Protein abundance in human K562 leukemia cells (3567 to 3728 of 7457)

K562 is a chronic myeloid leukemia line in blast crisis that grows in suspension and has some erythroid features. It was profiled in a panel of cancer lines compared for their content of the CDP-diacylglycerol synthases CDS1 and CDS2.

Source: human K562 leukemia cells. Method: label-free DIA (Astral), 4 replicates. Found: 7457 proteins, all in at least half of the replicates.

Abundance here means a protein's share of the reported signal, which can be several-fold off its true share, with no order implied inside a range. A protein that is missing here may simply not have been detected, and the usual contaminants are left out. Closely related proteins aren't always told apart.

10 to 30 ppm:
{"gene": "AAMDC", "accession": "Q9H7C9", "name": "Mth938 domain-containing protein"}
{"gene": "ACBD6", "accession": "Q9BR61", "name": "Acyl-CoA-binding domain-containing protein 6"}
{"gene": "ADAM10", "accession": "O14672", "name": "Disintegrin and metalloproteinase domain-containing protein 10"}
{"gene": "AFG2B", "accession": "Q9BVQ7", "name": "ATPase family gene 2 protein homolog B"}
{"gene": "AKAP1", "accession": "Q92667", "name": "A-kinase anchor protein 1, mitochondrial"}
{"gene": "ANAPC4", "accession": "Q9UJX5", "name": "Anaphase-promoting complex subunit 4"}
{"gene": "ANKZF1", "accession": "Q9H8Y5", "name": "tRNA endonuclease ANKZF1"}
{"gene": "ARHGAP17", "accession": "Q68EM7", "name": "Rho GTPase-activating protein 17"}
{"gene": "ASPH", "accession": "Q12797", "name": "Aspartyl/asparaginyl beta-hydroxylase"}
{"gene": "ATAD1", "accession": "Q8NBU5", "name": "Outer mitochondrial transmembrane helix translocase"}
{"gene": "ATG12", "accession": "O94817", "name": "Ubiquitin-like protein ATG12"}
{"gene": "ATG2A", "accession": "Q2TAZ0", "name": "Autophagy-related protein 2 homolog A"}
{"gene": "AURKB", "accession": "Q96GD4", "name": "Aurora kinase B"}
{"gene": "BCL10", "accession": "O95999", "name": "B-cell lymphoma/leukemia 10"}
{"gene": "BIRC6", "accession": "Q9NR09", "name": "Dual E2 ubiquitin-conjugating enzyme/E3 ubiquitin-protein ligase BIRC6"}
{"gene": "BOD1L1", "accession": "Q8NFC6", "name": "Biorientation of chromosomes in cell division protein 1-like 1"}
{"gene": "BRD8", "accession": "Q9H0E9", "name": "Bromodomain-containing protein 8"}
{"gene": "BRD9", "accession": "Q9H8M2", "name": "Bromodomain-containing protein 9"}
{"gene": "CANT1", "accession": "Q8WVQ1", "name": "Soluble calcium-activated nucleotidase 1"}
{"gene": "CASP8", "accession": "Q14790", "name": "Caspase-8"}
{"gene": "CBR4", "accession": "Q8N4T8", "name": "3-oxoacyl-[acyl-carrier-protein] reductase"}
{"gene": "CDC26", "accession": "Q8NHZ8", "name": "Anaphase-promoting complex subunit CDC26"}
{"gene": "CDC42EP1", "accession": "Q00587", "name": "Cdc42 effector protein 1"}
{"gene": "CDK12", "accession": "Q9NYV4", "name": "Cyclin-dependent kinase 12"}
{"gene": "CEP131", "accession": "Q9UPN4", "name": "Centrosomal protein of 131 kDa"}
{"gene": "CERT1", "accession": "Q9Y5P4", "name": "Ceramide transfer protein"}
{"gene": "CETN3", "accession": "O15182", "name": "Centrin-3"}
{"gene": "CHEK1", "accession": "O14757", "name": "Serine/threonine-protein kinase Chk1"}
{"gene": "COQ6", "accession": "Q9Y2Z9", "name": "Ubiquinone biosynthesis monooxygenase COQ6, mitochondrial"}
{"gene": "CTSL", "accession": "P07711", "name": "Procathepsin L"}
{"gene": "CUX1", "accession": "P39880", "name": "Homeobox protein cut-like 1"}
{"gene": "CYP51A1", "accession": "Q16850", "name": "Lanosterol 14-alpha demethylase"}
{"gene": "DCAF1", "accession": "Q9Y4B6", "name": "DDB1- and CUL4-associated factor 1"}
{"gene": "DERA", "accession": "Q9Y315", "name": "Deoxyribose-phosphate aldolase"}
{"gene": "DHRS1", "accession": "Q96LJ7", "name": "Dehydrogenase/reductase SDR family member 1"}
{"gene": "DHX37", "accession": "Q8IY37", "name": "Probable ATP-dependent RNA helicase DHX37"}
{"gene": "DNAJB12", "accession": "Q9NXW2", "name": "DnaJ homolog subfamily B member 12"}
{"gene": "DNAJB4", "accession": "Q9UDY4", "name": "DnaJ homolog subfamily B member 4"}
{"gene": "DNAJC21", "accession": "Q5F1R6", "name": "DnaJ homolog subfamily C member 21"}
{"gene": "DSG2", "accession": "Q14126", "name": "Desmoglein-2"}
{"gene": "DSN1", "accession": "Q9H410", "name": "Kinetochore-associated protein DSN1 homolog"}
{"gene": "DYRK1A", "accession": "Q13627", "name": "Dual specificity tyrosine-phosphorylation-regulated kinase 1A"}
{"gene": "EHBP1", "accession": "Q8NDI1", "name": "EH domain-binding protein 1"}
{"gene": "ERGIC1", "accession": "Q969X5", "name": "Endoplasmic reticulum-Golgi intermediate compartment protein 1"}
{"gene": "FAM32A", "accession": "Q9Y421", "name": "Protein FAM32A"}
{"gene": "FBXO28", "accession": "Q9NVF7", "name": "F-box only protein 28"}
{"gene": "FSAF1", "accession": "Q8NDD1", "name": "40S small subunit processome assembly factor 1"}
{"gene": "GIT1", "accession": "Q9Y2X7", "name": "ARF GTPase-activating protein GIT1"}
{"gene": "GNE", "accession": "Q9Y223", "name": "Bifunctional UDP-N-acetylglucosamine 2-epimerase/N-acetylmannosamine kinase"}
{"gene": "GOLGA5", "accession": "Q8TBA6", "name": "Golgin subfamily A member 5"}
{"gene": "GP1BB", "accession": "P13224", "name": "Platelet glycoprotein Ib beta chain"}
{"gene": "GPHN", "accession": "Q9NQX3", "name": "Gephyrin"}
{"gene": "GPX4", "accession": "P36969", "name": "Phospholipid hydroperoxide glutathione peroxidase GPX4"}
{"gene": "GRPEL2", "accession": "Q8TAA5", "name": "GrpE protein homolog 2, mitochondrial"}
{"gene": "HACL1", "accession": "Q9UJ83", "name": "2-hydroxyacyl-CoA lyase 1"}
{"gene": "HEBP1", "accession": "Q9NRV9", "name": "Heme-binding protein 1"}
{"gene": "HERC4", "accession": "Q5GLZ8", "name": "Probable E3 ubiquitin-protein ligase HERC4"}
{"gene": "HIKESHI", "accession": "Q53FT3", "name": "Protein Hikeshi"}
{"gene": "HIP1R", "accession": "O75146", "name": "Huntingtin-interacting protein 1-related protein"}
{"gene": "HLCS", "accession": "P50747", "name": "Biotin--protein ligase"}
{"gene": "HOOK3", "accession": "Q86VS8", "name": "Protein Hook homolog 3"}
{"gene": "HOXB9", "accession": "P17482", "name": "Homeobox protein Hox-B9"}
{"gene": "HRAS", "accession": "P01112", "name": "GTPase HRas"}
{"gene": "IKBIP", "accession": "Q70UQ0", "name": "Inhibitor of nuclear factor kappa-B kinase-interacting protein"}
{"gene": "INTS11", "accession": "Q5TA45", "name": "Integrator complex subunit 11"}
{"gene": "IRAK1", "accession": "P51617", "name": "Interleukin-1 receptor-associated kinase 1"}
{"gene": "IRF2", "accession": "P14316", "name": "Interferon regulatory factor 2"}
{"gene": "JUP", "accession": "P14923", "name": "Junction plakoglobin"}
{"gene": "KDM2A", "accession": "Q9Y2K7", "name": "Lysine-specific demethylase 2A"}
{"gene": "KMT2D", "accession": "O14686", "name": "Histone-lysine N-methyltransferase 2D"}
{"gene": "KNOP1", "accession": "Q1ED39", "name": "Lysine-rich nucleolar protein 1"}
{"gene": "LCLAT1", "accession": "Q6UWP7", "name": "Lysocardiolipin acyltransferase 1"}
{"gene": "LGALS8", "accession": "O00214", "name": "Galectin-8"}
{"gene": "LYRM2", "accession": "Q9NU23", "name": "LYR motif-containing protein 2"}
{"gene": "LYRM4", "accession": "Q9HD34", "name": "LYR motif-containing protein 4"}
{"gene": "MAEA", "accession": "Q7L5Y9", "name": "E3 ubiquitin-protein transferase MAEA"}
{"gene": "MAFG", "accession": "O15525", "name": "Transcription factor MafG"}
{"gene": "MAGEC1", "accession": "O60732", "name": "Melanoma-associated antigen C1"}
{"gene": "MARS2", "accession": "Q96GW9", "name": "Methionine--tRNA ligase, mitochondrial"}
{"gene": "Mgu", "accession": "P10746", "name": "Uroporphyrinogen-III synthase"}
{"gene": "MICALL2", "accession": "Q8IY33", "name": "MICAL-like protein 2"}
{"gene": "MIEN1", "accession": "Q9BRT3", "name": "Migration and invasion enhancer 1"}
{"gene": "MORC2", "accession": "Q9Y6X9", "name": "ATPase MORC2"}
{"gene": "MORF4L2", "accession": "Q15014", "name": "Mortality factor 4-like protein 2"}
{"gene": "MT-ND2", "accession": "P03891", "name": "NADH-ubiquinone oxidoreductase chain 2"}
{"gene": "MTA1", "accession": "Q13330", "name": "Metastasis-associated protein MTA1"}
{"gene": "MTRR", "accession": "Q9UBK8", "name": "Methionine synthase reductase"}
{"gene": "MYO19", "accession": "Q96H55", "name": "Unconventional myosin-XIX"}
{"gene": "NAT14", "accession": "Q8WUY8", "name": "Probable N-acetyltransferase 14"}
{"gene": "NBN", "accession": "O60934", "name": "Nibrin"}
{"gene": "NCBP3", "accession": "Q53F19", "name": "Nuclear cap-binding protein subunit 3"}
{"gene": "NCK1", "accession": "P16333", "name": "SH2/SH3 adapter protein NCK1"}
{"gene": "NDUFA3", "accession": "O95167", "name": "NADH dehydrogenase [ubiquinone] 1 alpha subcomplex subunit 3"}
{"gene": "NDUFAF3", "accession": "Q9BU61", "name": "NADH dehydrogenase [ubiquinone] 1 alpha subcomplex assembly factor 3"}
{"gene": "NDUFAF7", "accession": "Q7L592", "name": "Protein arginine methyltransferase NDUFAF7, mitochondrial"}
{"gene": "NDUFB8", "accession": "O95169", "name": "NADH dehydrogenase [ubiquinone] 1 beta subcomplex subunit 8, mitochondrial"}
{"gene": "NELFE", "accession": "P18615", "name": "Negative elongation factor E"}
{"gene": "NOL8", "accession": "Q76FK4", "name": "Nucleolar protein 8"}
{"gene": "NR2C1", "accession": "P13056", "name": "Nuclear receptor subfamily 2 group C member 1"}
{"gene": "NR2F2/NR2F1", "accession": "P24468", "name": "COUP transcription factor 2"}
{"gene": "PARD3", "accession": "Q8TEW0", "name": "Partitioning defective 3 homolog"}
{"gene": "PDCD7", "accession": "Q8N8D1", "name": "Programmed cell death protein 7"}
{"gene": "PGPEP1", "accession": "Q9NXJ5", "name": "Pyroglutamyl-peptidase 1"}
{"gene": "PLEKHF1", "accession": "Q96S99", "name": "Pleckstrin homology domain-containing family F member 1"}
{"gene": "POLA1", "accession": "P09884", "name": "DNA polymerase alpha catalytic subunit"}
{"gene": "PPFIA1", "accession": "Q13136", "name": "Liprin-alpha-1"}
{"gene": "PPP4R3A", "accession": "Q6IN85", "name": "Serine/threonine-protein phosphatase 4 regulatory subunit 3A"}
{"gene": "PPWD1", "accession": "Q96BP3", "name": "Peptidylprolyl isomerase domain and WD repeat-containing protein 1"}
{"gene": "PTRHD1", "accession": "Q6GMV3", "name": "Putative peptidyl-tRNA hydrolase PTRHD1"}
{"gene": "PXMP2", "accession": "Q9NR77", "name": "Peroxisomal membrane protein 2"}
{"gene": "PYGL", "accession": "P06737", "name": "Glycogen phosphorylase, liver form"}
{"gene": "RAD18", "accession": "Q9NS91", "name": "E3 ubiquitin-protein ligase RAD18"}
{"gene": "REPIN1", "accession": "Q9BWE0", "name": "DNA-binding protein REPIN1"}
{"gene": "RINT1", "accession": "Q6NUQ1", "name": "RAD50-interacting protein 1"}
{"gene": "RMND5A", "accession": "Q9H871", "name": "E3 ubiquitin-protein transferase RMND5A"}
{"gene": "RNASEH2C", "accession": "Q8TDP1", "name": "Ribonuclease H2 subunit C"}
{"gene": "RPTOR", "accession": "Q8N122", "name": "Regulatory-associated protein of mTOR"}
{"gene": "RPUSD3", "accession": "Q6P087", "name": "Mitochondrial mRNA pseudouridine synthase RPUSD3"}
{"gene": "RRAGC/RRAGD", "accession": "Q9HB90", "name": "Ras-related GTP-binding protein C"}
{"gene": "RSBN1", "accession": "Q5VWQ0", "name": "Lysine-specific demethylase 9"}
{"gene": "RTCA", "accession": "O00442", "name": "RNA 3'-terminal phosphate cyclase"}
{"gene": "RTN2", "accession": "O75298", "name": "Reticulon-2"}
{"gene": "RWDD1", "accession": "Q9H446", "name": "RWD domain-containing protein 1"}
{"gene": "S100P", "accession": "P25815", "name": "Protein S100-P"}
{"gene": "SBNO1", "accession": "A3KN83", "name": "Protein strawberry notch homolog 1"}
{"gene": "SCARB2", "accession": "Q14108", "name": "Lysosome membrane protein 2"}
{"gene": "SCRN3", "accession": "Q0VDG4", "name": "Secernin-3"}
{"gene": "SEPHS2", "accession": "Q99611", "name": "Selenide, water dikinase 2"}
{"gene": "SGF29", "accession": "Q96ES7", "name": "SAGA-associated factor 29"}
{"gene": "SHROOM1", "accession": "Q2M3G4", "name": "Protein Shroom1"}
{"gene": "SIRT1", "accession": "Q96EB6", "name": "NAD-dependent protein deacetylase sirtuin-1"}
{"gene": "SKA1", "accession": "Q96BD8", "name": "SKA complex subunit 1"}
{"gene": "SLAIN2", "accession": "Q9P270", "name": "SLAIN motif-containing protein 2"}
{"gene": "SLC43A1", "accession": "O75387", "name": "Large neutral amino acids transporter small subunit 3"}
{"gene": "SMAP1", "accession": "Q8IYB5", "name": "Stromal membrane-associated protein 1"}
{"gene": "SMARCAD1", "accession": "Q9H4L7", "name": "SWI/SNF-related matrix-associated actin-dependent regulator of chromatin subfamily A containing DEAD/H box 1"}
{"gene": "SMC5", "accession": "Q8IY18", "name": "Structural maintenance of chromosomes protein 5"}
{"gene": "SPAG7", "accession": "O75391", "name": "Sperm-associated antigen 7"}
{"gene": "SPAG9", "accession": "O60271", "name": "C-Jun-amino-terminal kinase-interacting protein 4"}
{"gene": "STEAP3", "accession": "Q658P3", "name": "Metalloreductase STEAP3"}
{"gene": "TAL1", "accession": "P17542", "name": "T-cell acute lymphocytic leukemia protein 1"}
{"gene": "TAMM41", "accession": "Q96BW9", "name": "Phosphatidate cytidylyltransferase, mitochondrial"}
{"gene": "THEM4", "accession": "Q5T1C6", "name": "Acyl-coenzyme A thioesterase THEM4"}
{"gene": "TMED8", "accession": "Q6PL24", "name": "Protein TMED8"}
{"gene": "TMEM230", "accession": "Q96A57", "name": "Transmembrane protein 230"}
{"gene": "TOM1", "accession": "O60784", "name": "Target of Myb1 membrane trafficking protein"}
{"gene": "TOR4A", "accession": "Q9NXH8", "name": "Torsin-4A"}
{"gene": "TSSC4", "accession": "Q9Y5U2", "name": "U5 small nuclear ribonucleoprotein TSSC4"}
{"gene": "TTF2", "accession": "Q9UNY4", "name": "Transcription termination factor 2"}
{"gene": "TTI2", "accession": "Q6NXR4", "name": "TELO2-interacting protein 2"}
{"gene": "UBE2L6", "accession": "O14933", "name": "Ubiquitin/ISG15-conjugating enzyme E2 L6"}
{"gene": "UBE2Q1", "accession": "Q7Z7E8", "name": "Ubiquitin-conjugating enzyme E2 Q1"}
{"gene": "UBXN4", "accession": "Q92575", "name": "UBX domain-containing protein 4"}
{"gene": "USP11", "accession": "P51784", "name": "Ubiquitin carboxyl-terminal hydrolase 11"}
{"gene": "VIRMA", "accession": "Q69YN4", "name": "Protein virilizer homolog"}
{"gene": "VPS18", "accession": "Q9P253", "name": "Vacuolar protein sorting-associated protein 18 homolog"}
{"gene": "VPS72", "accession": "Q15906", "name": "Vacuolar protein sorting-associated protein 72 homolog"}
{"gene": "WDR6", "accession": "Q9NNW5", "name": "tRNA (34-2'-O)-methyltransferase regulator WDR6"}
{"gene": "YIPF3", "accession": "Q9GZM5", "name": "Protein YIPF3"}
{"gene": "YY1", "accession": "P25490", "name": "Transcriptional repressor protein YY1"}
{"gene": "ZMYM4", "accession": "Q5VZL5", "name": "Zinc finger MYM-type protein 4"}
{"gene": "ZNF574", "accession": "Q6ZN55", "name": "Zinc finger protein 574"}